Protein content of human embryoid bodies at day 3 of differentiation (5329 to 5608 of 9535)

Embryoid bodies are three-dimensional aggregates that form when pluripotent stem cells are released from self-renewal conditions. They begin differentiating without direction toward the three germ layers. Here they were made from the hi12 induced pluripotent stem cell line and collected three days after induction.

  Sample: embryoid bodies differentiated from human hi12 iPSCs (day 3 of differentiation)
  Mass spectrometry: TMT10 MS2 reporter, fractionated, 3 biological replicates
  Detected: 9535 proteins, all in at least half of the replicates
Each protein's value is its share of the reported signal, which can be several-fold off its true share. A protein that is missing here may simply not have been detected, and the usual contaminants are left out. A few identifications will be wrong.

| Rank | Gene | Name | Amount (ppm) |
| --- | --- | --- | --- |
| 5329 | C11orf68 | UPF0696 protein C11orf68 | 34 |
| 5330 | C1D | Nuclear nucleic acid-binding protein C1D | 34 |
| 5331 | AAGAB | Alpha- and gamma-adaptin-binding protein p34 | 34 |
| 5332 | NT5C3B | 7-methylguanosine phosphate-specific 5'-nucleotidase | 34 |
| 5333 | NADSYN1 | Glutamine-dependent NAD(+) synthetase | 34 |
| 5334 | RGPD3 | RanBP2-like and GRIP domain-containing protein 3 | 34 |
| 5335 | SULT1A4/SULT1A3 | Sulfotransferase 1A4 | 34 |
| 5336 | CRYBG3 | Very large A-kinase anchor protein | 34 |
| 5337 | MRPL32 | Large ribosomal subunit protein bL32m | 34 |
| 5338 | ABCC5 | ATP-binding cassette sub-family C member 5 | 34 |
| 5339 | HEXIM1 | Protein HEXIM1 | 34 |
| 5340 | COL6A3 | Collagen alpha-3(VI) chain | 34 |
| 5341 | CCDC127 | Coiled-coil domain-containing protein 127 | 34 |
| 5342 | USE1 | Vesicle transport protein USE1 | 34 |
| 5343 | XYLT1 | Xylosyltransferase 1 | 34 |
| 5344 | ACAA1 | 3-ketoacyl-CoA thiolase, peroxisomal | 34 |
| 5345 | DUSP12 | Dual specificity protein phosphatase 12 | 34 |
| 5346 | PLEKHF1 | Pleckstrin homology domain-containing family F member 1 | 34 |
| 5347 | WDR76 | WD repeat-containing protein 76 | 34 |
| 5348 | STK25 | Serine/threonine-protein kinase 25 | 34 |
| 5349 | ATG4C | Cysteine protease ATG4C | 34 |
| 5350 | FAM193B | Protein FAM193B | 34 |
| 5351 | AP5Z1 | AP-5 complex subunit zeta-1 | 34 |
| 5352 | BMPR1A | Bone morphogenetic protein receptor type-1A | 34 |
| 5353 | RAB19 | Ras-related protein Rab-19 | 34 |
| 5354 | PEX13 | Peroxisomal membrane protein PEX13 | 34 |
| 5355 | CTDSPL2 | CTD small phosphatase-like protein 2 | 34 |
| 5356 | PPP2R2D | Serine/threonine-protein phosphatase 2A 55 kDa regulatory subunit B delta isoform | 34 |
| 5357 | RBCK1 | RanBP-type and C3HC4-type zinc finger-containing protein 1 | 34 |
| 5358 | BIRC5 | Baculoviral IAP repeat-containing protein 5 | 34 |
| 5359 | CNNM3 | Metal transporter CNNM3 | 34 |
| 5360 | IFT172 | Intraflagellar transport protein 172 homolog | 34 |
| 5361 | HAX1 | HCLS1-associated protein X-1 | 34 |
| 5362 | TRAF7 | E3 ubiquitin-protein ligase TRAF7 | 34 |
| 5363 | TMEM106B | Transmembrane protein 106B | 34 |
| 5364 | TEX2 | Testis-expressed protein 2 | 34 |
| 5365 | METTL9 | Protein-L-histidine N-pros-methyltransferase | 34 |
| 5366 | MID1IP1 | Mid1-interacting protein 1 | 34 |
| 5367 | SLC20A2 | Sodium-dependent phosphate transporter 2 | 34 |
| 5368 | OIP5 | Protein Mis18-beta | 34 |
| 5369 | MET | Hepatocyte growth factor receptor | 34 |
| 5370 | GINS2 | DNA replication complex GINS protein PSF2 | 34 |
| 5371 | PHF2 | Lysine-specific demethylase PHF2 | 34 |
| 5372 | NUDT4B | Diphosphoinositol polyphosphate phosphohydrolase NUDT4B | 34 |
| 5373 | TDRP | Testis development-related protein | 34 |
| 5374 | RFWD3 | E3 ubiquitin-protein ligase RFWD3 | 34 |
| 5375 | CMC4 | Cx9C motif-containing protein 4 | 34 |
| 5376 | TMEM205 | Transmembrane protein 205 | 34 |
| 5377 | TMT1B | Thiol S-methyltransferase TMT1B | 34 |
| 5378 | LYRM7 | Complex III assembly factor LYRM7 | 34 |
| 5379 | POP7 | Ribonuclease P protein subunit p20 | 34 |
| 5380 | UQCC1 | Ubiquinol-cytochrome c reductase complex assembly factor 1 | 34 |
| 5381 | PDLIM4 | PDZ and LIM domain protein 4 | 34 |
| 5382 | MTMR3 | Phosphatidylinositol-3,5-bisphosphate 3-phosphatase MTMR3 | 33 |
| 5383 | SOX4 | Transcription factor SOX-4 | 33 |
| 5384 | TMT1A | Thiol S-methyltransferase TMT1A | 33 |
| 5385 | NOPCHAP1 | NOP protein chaperone 1 | 33 |
| 5386 | STON2 | Stonin-2 | 33 |
| 5387 | ZRANB3 | DNA annealing helicase and endonuclease ZRANB3 | 33 |
| 5388 | ARSK | Arylsulfatase K | 33 |
| 5389 | ALDH5A1 | Succinate-semialdehyde dehydrogenase, mitochondrial | 33 |
| 5390 | BRMS1L | Breast cancer metastasis-suppressor 1-like protein | 33 |
| 5391 | UBE2L6 | Ubiquitin/ISG15-conjugating enzyme E2 L6 | 33 |
| 5392 | SIPA1L3 | Signal-induced proliferation-associated 1-like protein 3 | 33 |
| 5393 | NOTCH1 | Neurogenic locus notch homolog protein 1 | 33 |
| 5394 | LCLAT1 | Lysocardiolipin acyltransferase 1 | 33 |
| 5395 | PYCR3 | Pyrroline-5-carboxylate reductase 3 | 33 |
| 5396 | CDK5 | Cyclin-dependent kinase 5 | 33 |
| 5397 | EHD2 | EH domain-containing protein 2 | 33 |
| 5398 | BICRA | BRD4-interacting chromatin-remodeling complex-associated protein | 33 |
| 5399 | RNPC3 | RNA-binding region-containing protein 3 | 33 |
| 5400 | AFAP1L2 | Actin filament-associated protein 1-like 2 | 33 |
| 5401 | ERF | ETS domain-containing transcription factor ERF | 33 |
| 5402 | CCDC152 | Coiled-coil domain-containing protein 152 | 33 |
| 5403 | NINL | Ninein-like protein | 33 |
| 5404 | EPS8L1 | Epidermal growth factor receptor kinase substrate 8-like protein 1 | 33 |
| 5405 | BOD1 | Biorientation of chromosomes in cell division protein 1 | 33 |
| 5406 | ARHGAP32 | Rho GTPase-activating protein 32 | 33 |
| 5407 | STIL | SCL-interrupting locus protein | 33 |
| 5408 | ORMDL3 | ORM1-like protein 3 | 33 |
| 5409 | PHACTR2 | Phosphatase and actin regulator 2 | 33 |
| 5410 | MUL1 | Mitochondrial ubiquitin ligase activator of NFKB 1 | 33 |
| 5411 | CCDC22 | Coiled-coil domain-containing protein 22 | 33 |
| 5412 | TUFT1 | Tuftelin | 33 |
| 5413 | LSM1 | U6 snRNA-associated Sm-like protein LSm1 | 33 |
| 5414 | ELP6 | Elongator complex protein 6 | 33 |
| 5415 | SH3BGR | SH3 domain-binding glutamic acid-rich protein | 33 |
| 5416 | RAB24 | Ras-related protein Rab-24 | 33 |
| 5417 | PRPSAP1 | Phosphoribosyl pyrophosphate synthase-associated protein 1 | 33 |
| 5418 | USP42 | Ubiquitin carboxyl-terminal hydrolase 42 | 33 |
| 5419 | TMED1 | Transmembrane emp24 domain-containing protein 1 | 33 |
| 5420 | STX17 | Syntaxin-17 | 33 |
| 5421 | PARP4 | Protein mono-ADP-ribosyltransferase PARP4 | 33 |
| 5422 | HDHD2 | Haloacid dehalogenase-like hydrolase domain-containing protein 2 | 33 |
| 5423 | GALNS | N-acetylgalactosamine-6-sulfatase | 33 |
| 5424 | ZNF724 | Zinc finger protein 724 | 33 |
| 5425 | KCTD9 | BTB/POZ domain-containing protein KCTD9 | 33 |
| 5426 | NCOA4 | Nuclear receptor coactivator 4 | 33 |
| 5427 | UPRT | Uracil phosphoribosyltransferase homolog | 33 |
| 5428 | HMGN4 | High mobility group nucleosome-binding domain-containing protein 4 | 33 |
| 5429 | ZCCHC4 | rRNA N(6)-adenosine-methyltransferase ZCCHC4 | 33 |
| 5430 | B3GNT7 | UDP-GlcNAc:betaGal beta-1,3-N-acetylglucosaminyltransferase 7 | 33 |
| 5431 | GPD1L | Glycerol-3-phosphate dehydrogenase 1-like protein | 33 |
| 5432 | TEFM | Transcription elongation factor, mitochondrial | 33 |
| 5433 | DDRGK1 | DDRGK domain-containing protein 1 | 33 |
| 5434 | MCRIP1 | Mapk-regulated corepressor-interacting protein 1 | 33 |
| 5435 | ZMIZ1 | Zinc finger MIZ domain-containing protein 1 | 33 |
| 5436 | KAT6A | Histone acetyltransferase KAT6A | 33 |
| 5437 | RAB5B | Ras-related protein Rab-5B | 33 |
| 5438 | MED25 | Mediator of RNA polymerase II transcription subunit 25 | 33 |
| 5439 | CLTCL1 | Clathrin heavy chain 2 | 33 |
| 5440 | DEGS1 | Sphingolipid delta(4)-desaturase DES1 | 33 |
| 5441 | TM7SF2 | Delta(14)-sterol reductase TM7SF2 | 33 |
| 5442 | ADAMTS7 | A disintegrin and metalloproteinase with thrombospondin motifs 7 | 33 |
| 5443 | VPS26C | Vacuolar protein sorting-associated protein 26C | 33 |
| 5444 | ITGB4 | Integrin beta-4 | 33 |
| 5445 | EXO1 | Exonuclease 1 | 33 |
| 5446 | HDAC4 | Histone deacetylase 4 | 33 |
| 5447 | GRTP1 | Growth hormone-regulated TBC protein 1 | 33 |
| 5448 | CENPB | Major centromere autoantigen B | 33 |
| 5449 | MTRES1 | Mitochondrial transcription rescue factor 1 | 32 |
| 5450 | TMEM259 | Membralin | 32 |
| 5451 | CTSL | Procathepsin L | 32 |
| 5452 | GDE1 | Glycerophosphodiester phosphodiesterase 1 | 32 |
| 5453 | RANBP9 | Ran-binding protein 9 | 32 |
| 5454 | RASGRF2 | Ras-specific guanine nucleotide-releasing factor 2 | 32 |
| 5455 | BORCS5 | BLOC-1-related complex subunit 5 | 32 |
| 5456 | SLC25A20 | Mitochondrial carnitine/acylcarnitine carrier protein | 32 |
| 5457 | DPY19L1 | Protein C-mannosyl-transferase DPY19L1 | 32 |
| 5458 | MAN1A1 | Mannosyl-oligosaccharide 1,2-alpha-mannosidase IA | 32 |
| 5459 | FUNDC2 | FUN14 domain-containing protein 2 | 32 |
| 5460 | PIM2 | Serine/threonine-protein kinase pim-2 | 32 |
| 5461 | CCDC43 | Coiled-coil domain-containing protein 43 | 32 |
| 5462 | RBBP9 | Serine hydrolase RBBP9 | 32 |
| 5463 | NUDT16 | U8 snoRNA-decapping enzyme | 32 |
| 5464 | MAGI2 | Membrane-associated guanylate kinase, WW and PDZ domain-containing protein 2 | 32 |
| 5465 | NENF | Neudesin | 32 |
| 5466 | IPO13 | Importin-13 | 32 |
| 5467 | ELMO1 | Engulfment and cell motility protein 1 | 32 |
| 5468 | C7orf25 | UPF0415 protein C7orf25 | 32 |
| 5469 | NOP10 | H/ACA ribonucleoprotein complex subunit 3 | 32 |
| 5470 | WWC3 | Protein WWC3 | 32 |
| 5471 | CCNDBP1 | Cyclin-D1-binding protein 1 | 32 |
| 5472 | FBXL20 | F-box/LRR-repeat protein 20 | 32 |
| 5473 | PLEKHG4B | Pleckstrin homology domain-containing family G member 4B | 32 |
| 5474 | EPB41L4B | Band 4.1-like protein 4B | 32 |
| 5475 | CHN1 | N-chimaerin | 32 |
| 5476 | PCBD2 | Pterin-4-alpha-carbinolamine dehydratase 2 | 32 |
| 5477 | MAFG | Transcription factor MafG | 32 |
| 5478 | MMP15 | Matrix metalloproteinase-15 | 32 |
| 5479 | RCBTB1 | RCC1 and BTB domain-containing protein 1 | 32 |
| 5480 | WASHC2C | WASH complex subunit 2C | 32 |
| 5481 | FAU | Ubiquitin-like FUBI-ribosomal protein eS30 fusion protein | 32 |
| 5482 | SAMD1 | Sterile alpha motif domain-containing protein 1 | 32 |
| 5483 | DCP1A | mRNA-decapping enzyme 1A | 32 |
| 5484 | GXYLT1 | Glucoside xylosyltransferase 1 | 32 |
| 5485 | PTRHD1 | Putative peptidyl-tRNA hydrolase PTRHD1 | 32 |
| 5486 | KIF17 | Kinesin-like protein KIF17 | 32 |
| 5487 | ZNRF2 | E3 ubiquitin-protein ligase ZNRF2 | 32 |
| 5488 | EXOG | Nuclease EXOG, mitochondrial | 32 |
| 5489 | KLHL26 | Kelch-like protein 26 | 32 |
| 5490 | RHOF | Rho-related GTP-binding protein RhoF | 32 |
| 5491 | SLC6A8 | Sodium- and chloride-dependent creatine transporter 1 | 32 |
| 5492 | MRPL52 | Large ribosomal subunit protein mL52 | 32 |
| 5493 | TIMM17B | Mitochondrial import inner membrane translocase subunit Tim17-B | 32 |
| 5494 | NUBP2 | Cytosolic Fe-S cluster assembly factor NUBP2 | 32 |
| 5495 | EIF1AY | Eukaryotic translation initiation factor 1A, Y-chromosomal | 32 |
| 5496 | PRKD1 | Serine/threonine-protein kinase | 32 |
| 5497 | APPL2 | DCC-interacting protein 13-beta | 32 |
| 5498 | THY1 | Thy-1 membrane glycoprotein | 32 |
| 5499 | FBXO28 | F-box only protein 28 | 32 |
| 5500 | CEP83 | Centrosomal protein of 83 kDa | 32 |
| 5501 | SLC5A3 | Sodium/myo-inositol cotransporter | 31 |
| 5502 | ZCRB1 | Zinc finger CCHC-type and RNA-binding motif-containing protein 1 | 31 |
| 5503 | CHFR | E3 ubiquitin-protein ligase CHFR | 31 |
| 5504 | RAVER2 | Ribonucleoprotein PTB-binding 2 | 31 |
| 5505 | CLK2 | Dual specificity protein kinase CLK2 | 31 |
| 5506 | PRKAB1 | 5'-AMP-activated protein kinase subunit beta-1 | 31 |
| 5507 | SEPTIN8 | Septin-8 | 31 |
| 5508 | TRPT1 | tRNA 2'-phosphotransferase 1 | 31 |
| 5509 | PRR5-ARHGAP8 | PRR5-ARHGAP8 readthrough | 31 |
| 5510 | MRPS24 | Small ribosomal subunit protein uS3m | 31 |
| 5511 | HASPIN | Serine/threonine-protein kinase haspin | 31 |
| 5512 | TMEM160 | Transmembrane protein 160 | 31 |
| 5513 | VPS13B | Intermembrane lipid transfer protein VPS13B | 31 |
| 5514 | ZSWIM8 | Zinc finger SWIM domain-containing protein 8 | 31 |
| 5515 | ATF7 | Cyclic AMP-dependent transcription factor ATF-7 | 31 |
| 5516 | ABCG2 | Broad substrate specificity ATP-binding cassette transporter ABCG2 | 31 |
| 5517 | GEN1 | Flap endonuclease GEN homolog 1 | 31 |
| 5518 | CCNYL1 | Cyclin-Y-like protein 1 | 31 |
| 5519 | RABEPK | Rab9 effector protein with kelch motifs | 31 |
| 5520 | DOHH | Deoxyhypusine hydroxylase | 31 |
| 5521 | DTWD2 | tRNA-uridine aminocarboxypropyltransferase 2 | 31 |
| 5522 | GALT | Galactose-1-phosphate uridylyltransferase | 31 |
| 5523 | APC | Adenomatous polyposis coli protein | 31 |
| 5524 | CANT1 | Soluble calcium-activated nucleotidase 1 | 31 |
| 5525 | KCTD5 | BTB/POZ domain-containing protein KCTD5 | 31 |
| 5526 | RAB29 | Ras-related protein Rab-7L1 | 31 |
| 5527 | GPBP1 | Vasculin | 31 |
| 5528 | CD40 | Tumor necrosis factor receptor superfamily member 5 | 31 |
| 5529 | FDX1 | Adrenodoxin, mitochondrial | 31 |
| 5530 | AJUBA | LIM domain-containing protein ajuba | 31 |
| 5531 | KANSL1 | KAT8 regulatory NSL complex subunit 1 | 31 |
| 5532 | NAA20 | N-alpha-acetyltransferase 20 | 31 |
| 5533 | TCEAL3/TCEAL6 | Transcription elongation factor A protein-like 3 | 31 |
| 5534 | CASP9 | Caspase-9 | 31 |
| 5535 | SALL1 | Sal-like protein 1 | 31 |
| 5536 | CHMP6 | Charged multivesicular body protein 6 | 31 |
| 5537 | ING4 | Inhibitor of growth protein 4 | 31 |
| 5538 | GEMIN6 | Gem-associated protein 6 | 31 |
| 5539 | DCTN5 | Dynactin subunit 5 | 31 |
| 5540 | TNKS | Poly [ADP-ribose] polymerase tankyrase-1 | 31 |
| 5541 | SEPTIN6 | Septin-6 | 31 |
| 5542 | NEK3 | Serine/threonine-protein kinase Nek3 | 31 |
| 5543 | ABAT | 4-aminobutyrate aminotransferase, mitochondrial | 31 |
| 5544 | ELOVL1 | Very long chain fatty acid elongase 1 | 31 |
| 5545 | ZBTB11 | Zinc finger and BTB domain-containing protein 11 | 31 |
| 5546 | ZIC3/ZIC1 | Zinc finger protein ZIC 3 | 31 |
| 5547 | IDH3G | Isocitrate dehydrogenase [NAD] subunit gamma, mitochondrial | 31 |
| 5548 | RER1 | Protein RER1 | 31 |
| 5549 | NFU1 | NFU1 iron-sulfur cluster scaffold homolog, mitochondrial | 31 |
| 5550 | APOD | Apolipoprotein D | 31 |
| 5551 | COX7C | Cytochrome c oxidase subunit 7C, mitochondrial | 31 |
| 5552 | TMEM41B | Transmembrane protein 41B | 31 |
| 5553 | RUNX1T1 | Protein CBFA2T1 | 31 |
| 5554 | GATD1 | Glutamine amidotransferase-like class 1 domain-containing protein 1 | 31 |
| 5555 | ZNF629 | Zinc finger protein 629 | 31 |
| 5556 | MACO1 | Macoilin | 31 |
| 5557 | TRMT10A | tRNA methyltransferase 10 homolog A | 31 |
| 5558 | PECR | Peroxisomal trans-2-enoyl-CoA reductase | 31 |
| 5559 | PPP6R2 | Serine/threonine-protein phosphatase 6 regulatory subunit 2 | 31 |
| 5560 | OSGEPL1 | tRNA N6-adenosine threonylcarbamoyltransferase, mitochondrial | 31 |
| 5561 | CEP57 | Centrosomal protein of 57 kDa | 31 |
| 5562 | CARMIL2 | Capping protein, Arp2/3 and myosin-I linker protein 2 | 31 |
| 5563 | MSANTD2 | Myb/SANT-like DNA-binding domain-containing protein 2 | 31 |
| 5564 | SLC38A9 | Neutral amino acid transporter 9 | 31 |
| 5565 | PRXL2B | Prostamide/prostaglandin F synthase | 31 |
| 5566 | ST14 | Suppressor of tumorigenicity 14 protein | 30 |
| 5567 | FAM124A | Protein FAM124A | 30 |
| 5568 | MPZL1 | Myelin protein zero-like protein 1 | 30 |
| 5569 | SLC39A6 | Zinc transporter ZIP6 | 30 |
| 5570 | LAMC2 | Laminin subunit gamma-2 | 30 |
| 5571 | SNRPD1 | Small nuclear ribonucleoprotein Sm D1 | 30 |
| 5572 | SRA1 | Steroid receptor RNA activator 1 | 30 |
| 5573 | MND1 | Meiotic nuclear division protein 1 homolog | 30 |
| 5574 | CYBA | Cytochrome b-245 light chain | 30 |
| 5575 | NRDE2 | Nuclear exosome regulator NRDE2 | 30 |
| 5576 | TMEM192 | Transmembrane protein 192 | 30 |
| 5577 | POMP | Proteasome maturation protein | 30 |
| 5578 | GABPB1 | GA-binding protein subunit beta-1 | 30 |
| 5579 | RIC1 | Guanine nucleotide exchange factor subunit RIC1 | 30 |
| 5580 | TOM1 | Target of Myb1 membrane trafficking protein | 30 |
| 5581 | CCNL1 | Cyclin-L1 | 30 |
| 5582 | RAP1A | Ras-related protein Rap-1A | 30 |
| 5583 | DCUN1D3 | DCN1-like protein 3 | 30 |
| 5584 | SUN2 | SUN domain-containing protein 2 | 30 |
| 5585 | MRM1 | rRNA methyltransferase 1, mitochondrial | 30 |
| 5586 | SBF2 | Myotubularin-related protein 13 | 30 |
| 5587 | NECAP2 | Adaptin ear-binding coat-associated protein 2 | 30 |
| 5588 | DNAL1 | Dynein axonemal light chain 1 | 30 |
| 5589 | RETREG3 | Reticulophagy regulator 3 | 30 |
| 5590 | RABL2B/RABL2A | Rab-like protein 2B | 30 |
| 5591 | PTTG1IP | Pituitary tumor-transforming gene 1 protein-interacting protein | 30 |
| 5592 | PRMT7 | Protein arginine N-methyltransferase 7 | 30 |
| 5593 | FKBP7 | Peptidyl-prolyl cis-trans isomerase FKBP7 | 30 |
| 5594 | PIK3C2B | Phosphatidylinositol 4-phosphate 3-kinase C2 domain-containing subunit beta | 30 |
| 5595 | SELENOS | Selenoprotein S | 30 |
| 5596 | SIPA1L2 | Signal-induced proliferation-associated 1-like protein 2 | 30 |
| 5597 | BPGM | Bisphosphoglycerate mutase | 30 |
| 5598 | GDAP2 | Ganglioside-induced differentiation-associated protein 2 | 30 |
| 5599 | KCNN2 | Small conductance calcium-activated potassium channel protein 2 | 30 |
| 5600 | CTU2 | Cytoplasmic tRNA 2-thiolation protein 2 | 30 |
| 5601 | CLGN | Calmegin | 30 |
| 5602 | RSAD1 | Radical S-adenosyl methionine domain-containing protein 1, mitochondrial | 30 |
| 5603 | SLC20A1 | Sodium-dependent phosphate transporter 1 | 30 |
| 5604 | ASNSD1 | Asparagine synthetase domain-containing protein 1 | 30 |
| 5605 | CRYM | Ketimine reductase mu-crystallin | 30 |
| 5606 | SPATA20 | Spermatogenesis-associated protein 20 | 30 |
| 5607 | TCF12 | Transcription factor 12 | 30 |
| 5608 | MPHOSPH6 | M-phase phosphoprotein 6 | 30 |